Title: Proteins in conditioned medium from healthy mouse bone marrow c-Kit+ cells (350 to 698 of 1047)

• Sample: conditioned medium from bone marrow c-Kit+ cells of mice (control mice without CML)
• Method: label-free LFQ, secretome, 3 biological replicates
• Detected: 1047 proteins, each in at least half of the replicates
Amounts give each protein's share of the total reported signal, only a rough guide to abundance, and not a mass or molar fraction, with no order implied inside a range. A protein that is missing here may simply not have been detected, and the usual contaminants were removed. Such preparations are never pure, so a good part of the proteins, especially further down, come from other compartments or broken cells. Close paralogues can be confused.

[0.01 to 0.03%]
• Acetyl-CoA acetyltransferase, cytosolic (Acat2); annotated in: cytoplasm and cytosol
• Cytosolic acyl coenzyme A thioester hydrolase (Acot7); annotated in: cytoplasm and cytosol
• Actin, alpha skeletal muscle (Acta1/Actc1/Actg2/…); annotated in: cytoplasm and cytoskeleton
• Alcohol dehydrogenase class-3 (Adh5); annotated in: cytoplasm
• Glycogen debranching enzyme (Agl)
• Aldo-keto reductase family 1 member B1 (Akr1b1); annotated in: cytoplasm
• Fructose-bisphosphate aldolase C (Aldoc)
• AMP deaminase 2 (Ampd2)
• Acidic leucine-rich nuclear phosphoprotein 32 family member A (Anp32a/Anp32c); annotated in: nucleus and cytoplasm
• Annexin A2 (Anxa2); annotated in: secreted and extracellular space
• DNA repair nuclease/redox regulator APEX1 (Apex1); annotated in: nucleus and nucleolus
• Coatomer subunit delta (Arcn1); annotated in: cytoplasm and Golgi
• Argininosuccinate lyase (Asl)
• Asparagine synthetase [glutamine-hydrolyzing] (Asns)
• Sodium/potassium-transporting ATPase subunit alpha-1 (Atp1a1); annotated in: cell membrane and basolateral cell membrane
• Bridging integrator 2 (Bin2); annotated in: cytoplasm and cell projection
• Biliverdin reductase A (Blvra); annotated in: cytoplasm and cytosol
• Carbonic anhydrase 1 (Ca1); annotated in: cytoplasm
• Calcyclin-binding protein (Cacybp); annotated in: nucleus and cytoplasm
• Multifunctional protein CAD (Cad); annotated in: cytoplasm and nucleus
• Cullin-associated NEDD8-dissociated protein 1 (Cand1); annotated in: cytoplasm and nucleus
• Calnexin (Canx); annotated in: endoplasmic reticulum and mitochondrion
• F-actin-capping protein subunit alpha-1 (Capza1); annotated in: cytoplasm and cytoskeleton
• F-actin-capping protein subunit alpha-2 (Capza2)
• Chromobox protein homolog 3 (Cbx3); annotated in: nucleus
• CD177 antigen (Cd177); annotated in: cell membrane
• CD44 antigen (Cd44); annotated in: cell membrane and cell projection
• Hsp90 co-chaperone Cdc37 (Cdc37); annotated in: cytoplasm
• Cell division control protein 42 homolog (Cdc42); annotated in: cell membrane and midbody
• Chloride intracellular channel protein 4 (Clic4); annotated in: cytoplasm and cytoskeleton
• Coatomer subunit alpha (Copa); annotated in: cytoplasm and Golgi
• Coatomer subunit beta' (Copb2); annotated in: cytoplasm and cytosol
• COP9 signalosome complex subunit 4 (Cops4); annotated in: cytoplasm and nucleus
• Coronin-1B (Coro1b); annotated in: cytoplasm and cytoskeleton
• Coronin-7 (Coro7); annotated in: Golgi and cytoplasmic vesicle
• Cystatin-B (Cstb); annotated in: cytoplasm
• Lysosomal protective protein (Ctsa); annotated in: lysosome
• Cathepsin B (Ctsb); annotated in: lysosome and melanosome
• Dipeptidyl peptidase 1 (Ctsc); annotated in: lysosome
• Spliceosome RNA helicase Ddx39b (Ddx39b); annotated in: nucleus and cytoplasm
• Dihydrofolate reductase (Dhfr); annotated in: mitochondrion and cytoplasm
• ATP-dependent RNA helicase DHX15 (Dhx15); annotated in: nucleus and nucleolus
• Aspartyl aminopeptidase (Dnpep); annotated in: cytoplasm
• Dihydropyrimidinase-related protein 2 (Dpysl2); annotated in: cytoplasm and cytosol
• Destrin (Dstn)
• Cytoplasmic dynein 1 heavy chain 1 (Dync1h1); annotated in: cytoplasm and cytoskeleton
• Enoyl-CoA delta isomerase 1, mitochondrial (Eci1); annotated in: mitochondrion
• Elongation factor 1-beta (Eef1b)
• EF-hand domain-containing protein D2 (Efhd2); annotated in: membrane raft
• 116 kDa U5 small nuclear ribonucleoprotein component (Eftud2); annotated in: nucleus
• Eukaryotic translation initiation factor 2A (Eif2a)
• Eukaryotic translation initiation factor 2 subunit 3, X-linked (Eif2s3x); annotated in: cytoplasm and cytosol
• Eukaryotic translation initiation factor 3 subunit F (Eif3f); annotated in: cytoplasm
• Eukaryotic translation initiation factor 3 subunit H (Eif3h); annotated in: cytoplasm
• Eukaryotic translation initiation factor 3 subunit I (Eif3i); annotated in: cytoplasm
• Eukaryotic translation initiation factor 3 subunit M (Eif3m); annotated in: cytoplasm
• Eukaryotic translation initiation factor 4 gamma 1 (Eif4g1); annotated in: cytoplasm and nucleus
• Eukaryotic translation initiation factor 6 (Eif6); annotated in: cytoplasm and nucleus
• ELAV-like protein 1 (Elavl1); annotated in: cytoplasm and nucleus
• EMILIN-2 (Emilin2); annotated in: secreted and extracellular space
• Echinoderm microtubule-associated protein-like 2 (Eml2); annotated in: cytoplasm and cytoskeleton
• Endoplasmic reticulum aminopeptidase 1 (Erap1); annotated in: endoplasmic reticulum
• Enhancer of rudimentary homolog (Erh); annotated in: nucleus
• Endoplasmic reticulum resident protein 29 (Erp29); annotated in: endoplasmic reticulum and melanosome
• Eukaryotic peptide chain release factor subunit 1 (Etf1); annotated in: cytoplasm
• Coagulation factor X (F10); annotated in: secreted
• Phenylalanine--tRNA ligase alpha subunit (Farsa); annotated in: cytoplasm
• Peptidyl-prolyl cis-trans isomerase FKBP4 (Fkbp4); annotated in: cytoplasm and cytosol
• Glycine--tRNA ligase (Gars1); annotated in: cytoplasm and mitochondrion
• Glycine amidinotransferase, mitochondrial (Gatm); annotated in: mitochondrion
• 1,4-alpha-glucan-branching enzyme (Gbe1)
• Glutamate--cysteine ligase regulatory subunit (Gclm)
• Rab GDP dissociation inhibitor alpha (Gdi1); annotated in: cytoplasm and Golgi
• GDP-L-fucose synthase (Gfus)
• Mannose-1-phosphate guanylyltransferase catalytic subunit beta (Gmppb); annotated in: cytoplasm
• Growth factor receptor-bound protein 2 (Grb2); annotated in: nucleus and cytoplasm
• Glyoxylate reductase/hydroxypyruvate reductase (Grhpr)
• Histone H2A.Z (H2az1/H2az2); annotated in: nucleus and chromosome
• Hepatoma-derived growth factor (Hdgf); annotated in: nucleus and cytoplasm
• Hexokinase-1 (Hk1); annotated in: mitochondrion and cytoplasm
• Heterogeneous nuclear ribonucleoprotein K (Hnrnpk); annotated in: cytoplasm and nucleus
• Heterogeneous nuclear ribonucleoprotein U (Hnrnpu); annotated in: nucleus and chromosome
• Isoleucine--tRNA ligase, cytoplasmic (Iars1); annotated in: cytoplasm and cytosol
• Immunoglobulin superfamily member 8 (Igsf8); annotated in: cell membrane
• Interleukin-1 receptor type 2 (Il1r2); annotated in: membrane and cell membrane
• Interleukin-3 (Il3); annotated in: secreted
• Inositol monophosphatase 2 (Impa2); annotated in: cytoplasm
• Inosine-5'-monophosphate dehydrogenase 2 (Impdh2); annotated in: cytoplasm and nucleus
• Importin-7 (Ipo7); annotated in: cytoplasm and nucleus
• Integrin beta-1 (Itgb1); annotated in: cell membrane and cell projection
• Inosine triphosphate pyrophosphatase (Itpa); annotated in: cytoplasm
• Far upstream element-binding protein 2 (Khsrp); annotated in: nucleus and cytoplasm
• Importin subunit alpha-4 (Kpna3/Kpna4); annotated in: cytoplasm and nucleus
• Cytosol aminopeptidase (Lap3); annotated in: cytoplasm
• LIM and SH3 domain protein 1 (Lasp1); annotated in: cytoplasm and cell cortex
• L-lactate dehydrogenase B chain (Ldhb); annotated in: cytoplasm and mitochondrion
• Low-density lipoprotein receptor (Ldlr); annotated in: cell membrane and membrane
• Prelamin-A/C (Lmna); annotated in: nucleus and nucleoplasm
• Lysozyme C-2 (Lyz2); annotated in: secreted
• Mitogen-activated protein kinase 1 (Mapk1); annotated in: cytoplasm and cytoskeleton
• Mitogen-activated protein kinase 14 (Mapk14); annotated in: cytoplasm and nucleus
• Mitogen-activated protein kinase 3 (Mapk3); annotated in: cytoplasm and nucleus
• S-adenosylmethionine synthase isoform type-2 (Mat2a)
• DNA replication licensing factor MCM2 (Mcm2); annotated in: nucleus and chromosome
• DNA replication licensing factor MCM6 (Mcm6); annotated in: nucleus and chromosome
• Methylthioribose-1-phosphate isomerase (Mri1); annotated in: cytoplasm and nucleus
• C-1-tetrahydrofolate synthase, cytoplasmic (Mthfd1); annotated in: cytoplasm
• Myeloid-derived growth factor (Mydgf); annotated in: secreted and endoplasmic reticulum
• Myosin-1 (Myh1); annotated in: cytoplasm and myofibril
• Myosin-14 (Myh14)
• Myosin-2 (Myh2); annotated in: cytoplasm and myofibril
• Unconventional myosin-XVIIIa (Myo18a); annotated in: Golgi and cytoplasm
• N-alpha-acetyltransferase 15, NatA auxiliary subunit (Naa15); annotated in: cytoplasm and nucleus
• Nicotinamide phosphoribosyltransferase (Nampt); annotated in: nucleus and cytoplasm
• Nuclear autoantigenic sperm protein (Nasp); annotated in: cytoplasm and nucleus
• Neutrophil cytosol factor 1 (Ncf1); annotated in: cytoplasm and cytosol
• Na(+)/H(+) exchange regulatory cofactor NHE-RF1 (Nherf1); annotated in: cytoplasm and apical cell membrane
• Ribosyldihydronicotinamide dehydrogenase [quinone] (Nqo2); annotated in: cytoplasm
• Nuclear migration protein nudC (Nudc); annotated in: cytoplasm and cytoskeleton
• Nuclear mitotic apparatus protein 1 (Numa1); annotated in: nucleus and nucleoplasm
• Obg-like ATPase 1 (Ola1); annotated in: cytoplasm and nucleus
• Osteoclast-stimulating factor 1 (Ostf1); annotated in: cytoplasm
• Succinyl-CoA:3-ketoacid coenzyme A transferase 1, mitochondrial (Oxct1); annotated in: mitochondrion
• Protein disulfide-isomerase A6 (Pdia6)
• Pyridoxal kinase (Pdxk); annotated in: cytoplasm and cytosol
• Peptidoglycan recognition protein 1 (Pglyrp1); annotated in: cytoplasm and secreted
• Phosphopentomutase (Pgm2); annotated in: cytoplasm and cytosol
• Glycerol-3-phosphate phosphatase (Pgp)
• Platelet-activating factor acetylhydrolase (Pla2g7); annotated in: secreted and extracellular space
• Bifunctional polynucleotide phosphatase/kinase (Pnkp); annotated in: nucleus
• Amidophosphoribosyltransferase (Ppat)
• Peptidyl-prolyl cis-trans isomerase D (Ppid); annotated in: cytoplasm and nucleus
• Protein phosphatase 3 catalytic subunit alpha (Ppp3ca); annotated in: cytoplasm and cell membrane
• Peroxiredoxin-4 (Prdx4); annotated in: cytoplasm and endoplasmic reticulum
• Mast cell protease-11 (Prss34)
• Proteasome subunit beta type-5 (Psmb5); annotated in: cytoplasm and nucleus
• Proteasome subunit beta type-9 (Psmb9); annotated in: cytoplasm and nucleus
• 26S proteasome regulatory subunit 7 (Psmc2); annotated in: cytoplasm
• 26S proteasome regulatory subunit 6A (Psmc3); annotated in: cytoplasm and nucleus
• 26S proteasome regulatory subunit 8 (Psmc5); annotated in: cytoplasm and nucleus
• 26S proteasome regulatory subunit 10B (Psmc6); annotated in: cytoplasm and nucleus
• 26S proteasome non-ATPase regulatory subunit 1 (Psmd1)
• 26S proteasome non-ATPase regulatory subunit 11 (Psmd11)
• 26S proteasome non-ATPase regulatory subunit 12 (Psmd12)
• 26S proteasome non-ATPase regulatory subunit 14 (Psmd14)
• 26S proteasome non-ATPase regulatory subunit 3 (Psmd3)
• 26S proteasome non-ATPase regulatory subunit 7 (Psmd7)
• Pyrroline-5-carboxylate reductase 3 (Pycr3); annotated in: cytoplasm
• Glycogen phosphorylase, brain form (Pygb)
• Dihydropteridine reductase (Qdpr)
• Ras-related C3 botulinum toxin substrate 1 (Rac1/Rac3); annotated in: cell membrane and melanosome
• Ran-specific GTPase-activating protein (Ranbp1)
• Ran GTPase-activating protein 1 (Rangap1); annotated in: cytoplasm and nucleus
• RNA binding motif protein, X-linked-like-1 (Rbmxl1/Rbmx); annotated in: nucleus
• Regulator of chromosome condensation (Rcc1); annotated in: nucleus and chromosome
• Large ribosomal subunit protein uL16 (Rpl10); annotated in: cytoplasm
• Large ribosomal subunit protein eL19 (Rpl19); annotated in: cytoplasm
• Large ribosomal subunit protein uL23 (Rpl23a); annotated in: cytoplasm and nucleus
• Large ribosomal subunit protein uL24 (Rpl26); annotated in: cytoplasm
• Large ribosomal subunit protein eL29 (Rpl29); annotated in: cytoplasm
• Large ribosomal subunit protein uL4 (Rpl4); annotated in: cytoplasm
• Large ribosomal subunit protein uL30 (Rpl7); annotated in: cytoplasm
• Large ribosomal subunit protein eL8 (Rpl7a); annotated in: cytoplasm
• Small ribosomal subunit protein uS15 (Rps13); annotated in: cytoplasm and nucleus
• Small ribosomal subunit protein uS19 (Rps15); annotated in: cytoplasm
• Small ribosomal subunit protein uS8 (Rps15a); annotated in: cytoplasm and nucleus
• Small ribosomal subunit protein eS21 (Rps21); annotated in: cytoplasm and cytosol
• Small ribosomal subunit protein uS12 (Rps23); annotated in: cytoplasm and cytosol
• Small ribosomal subunit protein eS25 (Rps25); annotated in: cytoplasm
• Small ribosomal subunit protein eS26 (Rps26); annotated in: cytoplasm and cytosol
• RuvB-like 1 (Ruvbl1); annotated in: nucleus and nucleoplasm
• Scinderin (Scin); annotated in: cytoplasm and cytoskeleton
• Semaphorin-4A (Sema4a); annotated in: cell membrane
• Septin-11 (Septin11); annotated in: cytoplasm and cytoskeleton
• Septin-7 (Septin7); annotated in: cytoplasm and chromosome
• Septin-9 (Septin9); annotated in: cytoplasm and cytoskeleton
• Structural maintenance of chromosomes protein 3 (Smc3); annotated in: nucleus and chromosome
• U1 small nuclear ribonucleoprotein 70 kDa (Snrnp70); annotated in: nucleus and nucleoplasm
• Sorting nexin-2 (Snx2); annotated in: early endosome membrane and cell projection
• Leukosialin (Spn); annotated in: membrane and cell projection
• Sorcin (Sri); annotated in: cytoplasm and sarcoplasmic reticulum membrane
• Transcobalamin-2 (Tcn2); annotated in: secreted
• Serotransferrin (Tf); annotated in: secreted
• Transferrin receptor protein 1 (Tfrc); annotated in: cell membrane and melanosome
• Transforming growth factor-beta-induced protein ig-h3 (Tgfbi); annotated in: secreted and extracellular space
• Protein-glutamine gamma-glutamyltransferase 2 (Tgm2); annotated in: cytoplasm and cytosol
• Lamina-associated polypeptide 2, isoforms beta/delta/epsilon/gamma (Tmpo); annotated in: nucleus and chromosome
• DNA topoisomerase 1 (Top1); annotated in: nucleus and nucleolus
• DNA topoisomerase 2-alpha (Top2a); annotated in: cytoplasm and nucleus
• Nucleoprotein TPR (Tpr); annotated in: nucleus and nuclear pore complex
• Translationally-controlled tumor protein (Tpt1); annotated in: cytoplasm
• Translin (Tsn); annotated in: cytoplasm and nucleus
• Twinfilin-2 (Twf2); annotated in: cytoplasm and cytoskeleton
• Thioredoxin-like protein 1 (Txnl1); annotated in: cytoplasm and nucleus
• UDP-N-acetylhexosamine pyrophosphorylase-like protein 1 (Uap1l1)
• SUMO-activating enzyme subunit 2 (Uba2); annotated in: cytoplasm and nucleus
• Ubiquitin-conjugating enzyme E2 N (Ube2n); annotated in: nucleus and cytoplasm
• Ubiquitin-conjugating enzyme E2 variant 1 (Ube2v1); annotated in: nucleus
• UDP-glucose:glycoprotein glucosyltransferase 1 (Uggt1); annotated in: endoplasmic reticulum
• Synaptic vesicle membrane protein VAT-1 homolog (Vat1); annotated in: cytoplasm and mitochondrion
• Vacuolar protein sorting-associated protein 35 (Vps35); annotated in: cytoplasm and membrane
• WD repeat-containing protein 5 (Wdr5); annotated in: nucleus
• Xanthine dehydrogenase/oxidase (Xdh); annotated in: cytoplasm and peroxisome
• Xaa-Pro aminopeptidase 1 (Xpnpep1); annotated in: cytoplasm and cytosol
• Exportin-1 (Xpo1); annotated in: cytoplasm and nucleus
• Y-box-binding protein 1 (Ybx1/Ybx3); annotated in: cytoplasm and nucleus

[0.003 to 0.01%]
• 3-ketoacyl-CoA thiolase, mitochondrial (Acaa2); annotated in: mitochondrion
• Cytoplasmic aconitate hydratase (Aco1); annotated in: cytoplasm and cytosol
• Alpha-centractin (Actr1a/Actr1b); annotated in: cytoplasm and cytoskeleton
• Aminoacylase-1 (Acy1); annotated in: cytoplasm
• Adenosine kinase (Adk); annotated in: nucleus and cytoplasm
• ADP-dependent glucokinase (Adpgk); annotated in: secreted
• Protein argonaute-2 (Ago2); annotated in: cytoplasm and p-body
• Apoptosis-inducing factor 1, mitochondrial (Aifm1); annotated in: mitochondrion and cytoplasm
• Aldehyde dehydrogenase family 16 member A1 (Aldh16a1)
• Acidic leucine-rich nuclear phosphoprotein 32 family member B (Anp32b); annotated in: nucleus
• Annexin A3 (Anxa3)
• Annexin A7 (Anxa7)
• AP-1 complex subunit beta-1 (Ap1b1); annotated in: cytoplasmic vesicle and clathrin-coated vesicle membrane
• AP-2 complex subunit beta (Ap2b1); annotated in: cell membrane and membrane
• AP-2 complex subunit mu (Ap2m1); annotated in: cell membrane and membrane
• Apoptosis inhibitor 5 (Api5); annotated in: nucleus and cytoplasm
• Adenine phosphoribosyltransferase (Aprt); annotated in: cytoplasm
• Rho GTPase-activating protein 1 (Arhgap1); annotated in: cytoplasm
• V-type proton ATPase subunit E 1 (Atp6v1e1); annotated in: apical cell membrane and cytoplasmic vesicle
• Flavin reductase (NADPH) (Blvrb); annotated in: cytoplasm
• Basigin (Bsg); annotated in: cell membrane and photoreceptor inner segment
• Calumenin (Calu); annotated in: endoplasmic reticulum and Golgi
• Calpain-1 catalytic subunit (Capn1); annotated in: cytoplasm and cell membrane
• Monocyte differentiation antigen CD14 (Cd14); annotated in: cell membrane and secreted
• Cytoskeleton-associated protein 4 (Ckap4); annotated in: endoplasmic reticulum and cell membrane
• Coatomer subunit epsilon (Cope); annotated in: cytoplasm and Golgi
• COP9 signalosome complex subunit 3 (Cops3); annotated in: cytoplasm and nucleus
• COP9 signalosome complex subunit 8 (Cops8); annotated in: cytoplasm and nucleus
• Copine-1 (Cpne1); annotated in: nucleus and cytoplasm
• Cleavage and polyadenylation specificity factor subunit 6 (Cpsf6); annotated in: nucleus and nucleoplasm
• D-dopachrome decarboxylase (Ddt); annotated in: cytoplasm
• Desmoplakin (Dsp); annotated in: cell junction and desmosome
• Eukaryotic translation initiation factor 3 subunit D (Eif3d); annotated in: cytoplasm
• Eukaryotic translation initiation factor 3 subunit G (Eif3g); annotated in: cytoplasm and nucleus
• Eukaryotic translation initiation factor 5B (Eif5b); annotated in: cytoplasm
• Endoplasmic reticulum resident protein 44 (Erp44); annotated in: endoplasmic reticulum
• S-formylglutathione hydrolase (Esd); annotated in: cytoplasm and cytoplasmic vesicle
• Flap endonuclease 1 (Fen1); annotated in: nucleus and nucleolus
• Gamma-glutamyl hydrolase (Ggh); annotated in: secreted and extracellular space
• Golgi-associated plant pathogenesis-related protein 1 (Glipr2); annotated in: Golgi
• Glyoxalase domain-containing protein 4 (Glod4); annotated in: mitochondrion
• GMP synthase [glutamine-hydrolyzing] (Gmps); annotated in: cytoplasm and cytosol
• Guanine nucleotide-binding protein G(i) subunit alpha-2 (Gnai2); annotated in: cytoplasm and cytoskeleton
• Glypican-1 (Gpc1); annotated in: cell membrane and endosome
• Glutathione S-transferase P 1 (Gstp1/Gstp2); annotated in: cytoplasm and mitochondrion
• Glycogen [starch] synthase, muscle (Gys1)
• Histone H2B type 2-E (H2bc21); annotated in: nucleus and chromosome
• Hydroxyacyl-coenzyme A dehydrogenase, mitochondrial (Hadh); annotated in: mitochondrion and nucleus
• Hydroxyacylglutathione hydrolase, mitochondrial (Hagh); annotated in: mitochondrion and cytoplasm
• Hematopoietic lineage cell-specific protein (Hcls1); annotated in: mitochondrion
• Histone deacetylase 1 (Hdac1/Hdac2); annotated in: nucleus
• Beta-hexosaminidase subunit alpha (Hexa); annotated in: lysosome
• Adenosine 5'-monophosphoramidase HINT1 (Hint1); annotated in: cytoplasm and nucleus
• Heterogeneous nuclear ribonucleoprotein A3 (Hnrnpa3); annotated in: nucleus
• Heterogeneous nuclear ribonucleoprotein A/B (Hnrnpab); annotated in: nucleus and cytoplasm
• Heterogeneous nuclear ribonucleoprotein H (Hnrnph1/Hnrnph2); annotated in: nucleus and nucleoplasm
• 10 kDa heat shock protein, mitochondrial (Hspe1); annotated in: mitochondrion
• Isocitrate dehydrogenase [NADP], mitochondrial (Idh2); annotated in: mitochondrion
• Isopentenyl-diphosphate Delta-isomerase 1 (Idi1); annotated in: peroxisome
• Interferon-induced transmembrane protein 3 (Ifitm3); annotated in: cell membrane and late endosome membrane
• Isochorismatase domain-containing protein 1 (Isoc1)
• Integrin alpha-4 (Itga4); annotated in: membrane
• Importin subunit alpha-1 (Kpna2); annotated in: cytoplasm and nucleus
• Leucine-rich repeat-containing protein 47 (Lrrc47)
• Mitotic spindle assembly checkpoint protein MAD2A (Mad2l1); annotated in: nucleus and chromosome
• Mesencephalic astrocyte-derived neurotrophic factor (Manf); annotated in: secreted and endoplasmic reticulum
• DNA replication licensing factor MCM7 (Mcm7); annotated in: nucleus and chromosome
• [F-actin]-monooxygenase MICAL1 (Mical1); annotated in: cytoplasm and cytoskeleton
• N-alpha-acetyltransferase 25, NatB auxiliary subunit (Naa25); annotated in: cytoplasm
• Nascent polypeptide-associated complex subunit alpha (Naca); annotated in: cytoplasm and nucleus
• Alpha-N-acetylglucosaminidase (Naglu)
• Nucleosome assembly protein 1-like 1 (Nap1l1); annotated in: nucleus and cytoplasm
• Nucleosome assembly protein 1-like 4 (Nap1l4); annotated in: nucleus and cytoplasm
• Neural cell adhesion molecule 1 (Ncam1); annotated in: cell membrane
• Nucleoside diphosphate kinase B (Nme2); annotated in: cytoplasm and cell projection
• Non-POU domain-containing octamer-binding protein (Nono); annotated in: nucleus and nucleolus
• Probable aminopeptidase NPEPL1 (Npepl1)
• NSFL1 cofactor p47 (Nsfl1c); annotated in: nucleus and Golgi
• Nuclear transport factor 2 (Nutf2); annotated in: cytoplasm and cytosol
• MLV-related proviral Env polyprotein (P10404); annotated in: virion membrane and cell membrane
• Platelet-activating factor acetylhydrolase IB subunit beta (Pafah1b1); annotated in: cytoplasm and cytoskeleton
• Bifunctional phosphoribosylaminoimidazole carboxylase/phosphoribosylaminoimidazole succinocarboxamide synthetase (Paics)
• Peroxisomal N(1)-acetyl-spermine/spermidine oxidase (Paox); annotated in: peroxisome and cytoplasm
• Poly(rC)-binding protein 1 (Pcbp1); annotated in: nucleus and cytoplasm
• cGMP-dependent 3',5'-cyclic phosphodiesterase (Pde2a); annotated in: cytoplasm and mitochondrion
• Sister chromatid cohesion protein PDS5 homolog A (Pds5a); annotated in: nucleus
• ATP-dependent 6-phosphofructokinase, liver type (Pfkl); annotated in: cytoplasm
• Phosphatidylinositol transfer protein alpha isoform (Pitpna); annotated in: cytoplasm and nucleus
• Phospholipase A-2-activating protein (Plaa); annotated in: nucleus and cytoplasm
• DNA-directed RNA polymerase II subunit RPB2 (Polr2b); annotated in: nucleus
• Peptidyl-prolyl cis-trans isomerase-like 1 (Ppil1); annotated in: nucleus
• Serine/threonine-protein phosphatase PP1-alpha catalytic subunit (Ppp1ca); annotated in: cytoplasm and nucleus
• Thioredoxin-dependent peroxide reductase, mitochondrial (Prdx3); annotated in: mitochondrion and cytoplasm
• Protein arginine N-methyltransferase 1 (Prmt1); annotated in: nucleus and nucleoplasm
• 26S proteasome regulatory subunit 6B (Psmc4); annotated in: cytoplasm and nucleus
• 26S proteasome non-ATPase regulatory subunit 13 (Psmd13)
• 26S proteasome non-ATPase regulatory subunit 6 (Psmd6)
• Proteasome activator complex subunit 2 (Psme2)
• Proteasome activator complex subunit 3 (Psme3); annotated in: nucleus and cytoplasm
• Serine/threonine-protein phosphatase 2A activator (Ptpa); annotated in: cytoplasm and nucleus
• Apoptosis-associated speck-like protein containing a CARD (Pycard); annotated in: cytoplasm and inflammasome
• Glutamine--tRNA ligase (Qars1); annotated in: cytoplasm and cytosol
• Ras-related protein Rab-7a (Rab7a); annotated in: cytoplasmic vesicle and phagosome membrane
• Ras-related protein Rab-8B (Rab8b); annotated in: cell membrane and cytoplasmic vesicle
• Geranylgeranyl transferase type-2 subunit alpha (Rabggta)
• Rho-associated protein kinase 1 (Rock1); annotated in: cytoplasm and cytoskeleton
• Replication protein A 70 kDa DNA-binding subunit (Rpa1); annotated in: nucleus and pml body
• Large ribosomal subunit protein eL14 (Rpl14); annotated in: cytoplasm
• Large ribosomal subunit protein eL20 (Rpl18a); annotated in: cytoplasm
• Large ribosomal subunit protein eL22 (Rpl22); annotated in: cytoplasm
• Large ribosomal subunit protein eL27 (Rpl27); annotated in: cytoplasm and cytosol
• Large ribosomal subunit protein uL15 (Rpl27a); annotated in: cytoplasm
• Large ribosomal subunit protein eL28 (Rpl28); annotated in: cytoplasm
• Large ribosomal subunit protein eL30 (Rpl30); annotated in: cytoplasm
• Large ribosomal subunit protein eL31 (Rpl31); annotated in: cytoplasm
• Large ribosomal subunit protein uL6 (Rpl9); annotated in: cytoplasm
• Small ribosomal subunit protein eS10 (Rps10); annotated in: cytoplasm and nucleus
• Small ribosomal subunit protein eS24 (Rps24); annotated in: cytoplasm and nucleus
• Deoxynucleoside triphosphate triphosphohydrolase SAMHD1 (Samhd1); annotated in: nucleus and chromosome
• Serine--tRNA ligase, cytoplasmic (Sars1); annotated in: cytoplasm and nucleus
• Protein transport protein Sec23B (Sec23b); annotated in: cytoplasmic vesicle and copii-coated vesicle membrane
• Tyrosine-protein phosphatase non-receptor type substrate 1 (Sirpa); annotated in: membrane
• U5 small nuclear ribonucleoprotein 200 kDa helicase (Snrnp200); annotated in: nucleus
• Small nuclear ribonucleoprotein Sm D3 (Snrpd3); annotated in: cytoplasm and cytosol
• Small nuclear ribonucleoprotein E (Snrpe); annotated in: cytoplasm and cytosol
• Sorting nexin-5 (Snx5); annotated in: endosome and early endosome
• Superoxide dismutase [Mn], mitochondrial (Sod2); annotated in: mitochondrion
• Sorbitol dehydrogenase (Sord); annotated in: mitochondrion and cell projection
• Sortilin-related receptor (Sorl1); annotated in: Golgi and endosome membrane
• Serine/arginine-rich splicing factor 2 (Srsf2); annotated in: nucleus and nucleoplasm
• Serine/arginine-rich splicing factor 3 (Srsf3); annotated in: nucleus and cytoplasm
• Serine/arginine-rich splicing factor 7 (Srsf7); annotated in: nucleus and cytoplasm
• FACT complex subunit SSRP1 (Ssrp1); annotated in: nucleus and chromosome
• Hsc70-interacting protein (St13); annotated in: cytoplasm
• Serine-threonine kinase receptor-associated protein (Strap); annotated in: cytoplasm and nucleus
• Tubulin-specific chaperone A (Tbca); annotated in: cytoplasm and cytoskeleton
• Transportin-1 (Tnpo1/Tnpo2); annotated in: cytoplasm and nucleus
• Tropomyosin alpha-4 chain (Tpm4); annotated in: cytoplasm and cytoskeleton
• Heat shock protein 75 kDa, mitochondrial (Trap1); annotated in: mitochondrion
• Ubiquitin-conjugating enzyme E2 D3 (Ube2d3); annotated in: cell membrane and endosome membrane
• Ubiquitin carboxyl-terminal hydrolase 5 (Usp5); annotated in: cytoplasm and stress granule
• Vasodilator-stimulated phosphoprotein (Vasp); annotated in: cytoplasm and cytoskeleton
• Vascular cell adhesion protein 1 (Vcam1); annotated in: cell membrane and secreted